## Metabolites in mycelium of a co-cultured consortium of Beauveria bassiana strains Bov2 and Bov3

Two genetically distinct strains of the insect-pathogenic fungus Beauveria bassiana, Bov2 and Bov3, were grown together on the same Sabouraud agar plates for 14 days at 28 °C in the dark. In earlier work, this consortium killed caterpillars of the pest moth Duponchelia fovealis more effectively than either strain alone. The combined mycelium was scraped off, ground in liquid nitrogen, extracted with methanol, chloroform and water, and analysed by gas chromatography–mass spectrometry with library-based identification.

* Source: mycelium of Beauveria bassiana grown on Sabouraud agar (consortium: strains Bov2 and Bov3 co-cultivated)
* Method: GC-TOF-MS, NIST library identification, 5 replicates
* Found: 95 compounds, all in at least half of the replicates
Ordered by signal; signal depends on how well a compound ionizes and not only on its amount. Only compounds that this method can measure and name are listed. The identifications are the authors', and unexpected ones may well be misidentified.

Compound,Found in
Mannitol,5/5
Pyroglutamic acid,5/5
Alanine,5/5
3-Deoxyhexitol,5/5
Aspartic acid,5/5
Glycerol 3-phosphate,5/5
Citric acid,5/5
GABA,5/5
Serine,5/5
Glucose,5/5
Glycine,5/5
Threonine,5/5
Myo-inositol 1-phosphate,5/5
Ribitol,5/5
Mannose,4/5
Proline,5/5
Lysine,5/5
N-Acetylglucosamine,5/5
Asparagine,5/5
Malic acid,5/5
Isoleucine,5/5
Glutamine,5/5
Glutamic acid,5/5
Ornithine,5/5
Valine,5/5
Guanosine,4/5
myo-Inositol,5/5
Cystathionine,5/5
Leucine,5/5
Pipecolic acid,3/5
MG 16:0,5/5
Galactaric acid,5/5
Phenylalanine,5/5
"1,5-Anhydroglucitol",3/5
Tyrosine,5/5
Linoleic acid,5/5
Adenosine,5/5
Gulonic acid,5/5
Tryptophan,5/5
Palmitic acid,5/5
Sorbitol,5/5
Uracil,4/5
Xanthine,4/5
"1,3-Butanediol",5/5
Uridine,5/5
Monostearin,5/5
Glycerol,3/5
Fumaric acid,4/5
Lyxose,4/5
Talose,5/5
Histidine,5/5
Lactic acid,5/5
Deoxyadenosine,5/5
Arabitol,3/5
Glyceric acid,5/5
Deoxyguanosine,4/5
Val-Leu,3/5
Methyl galactoside,5/5
Homocystine (tentative),5/5
Ribonic acid,5/5
Gluconic acid phosphate,3/5
Putrescine,5/5
5-Methyluridine,5/5
Hexose phosphate,5/5
N-Acetyllysine,5/5
Ethyl glucoside,3/5
Methyl phosphate,5/5
Fucose,4/5
Inosine,5/5
Cysteine,5/5
2-Phosphoglyceric acid,4/5
3-Aminoisobutyric acid,3/5
Glyceryl glycoside,5/5
Leucyl-Glycine,4/5
Fucitol,3/5
Galactose,5/5
Acetic acid,5/5
Xylose,5/5
Valyl-Valine,3/5
"Allonic acid 1,4-lactone",3/5
UMP,5/5
Ala-beta-Ala,3/5
AMP,5/5
Norvaline,3/5
Heptadecanoic acid,4/5
Pseudouridine,5/5
Tyramine,4/5
Alanylglycine,3/5
Cystine,4/5
4-Hydroxybutyric acid,4/5
Aminomalonic acid,3/5
2-Pyrrolidinone,3/5
"1,2-Hexadecanediol",3/5
Hexitol phosphate,3/5
Thymidine,3/5

Mannitol, the main storage polyol of many fungi, ranks first, followed by pyroglutamic acid and a series of free amino acids. Pyroglutamic acid may partly form from glutamine or glutamate during derivatization. The material is a mixture of both strains in unknown proportions.